**Q8SDA9 (PHIKZ053) in Pseudomonas phage phiKZ**

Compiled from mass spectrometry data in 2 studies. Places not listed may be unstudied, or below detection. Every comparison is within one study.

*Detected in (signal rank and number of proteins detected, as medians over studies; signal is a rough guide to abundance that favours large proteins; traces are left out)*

* cultured cells (Pseudomonas aeruginosa with Pseudomonas phage phiKZ) — #1600 of 3000 (2 studies, 1500 to 1700)

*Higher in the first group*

* Pseudomonas aeruginosa cells grown in culture | phiKZ infection (5 min) vs uninfected, without Juk | 17x (n=3)

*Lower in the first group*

* Pseudomonas aeruginosa cells grown in culture | Juk-expressing vs Juk-lacking cells, both infected with phiKZ for 5 min | 6.6x (n=3)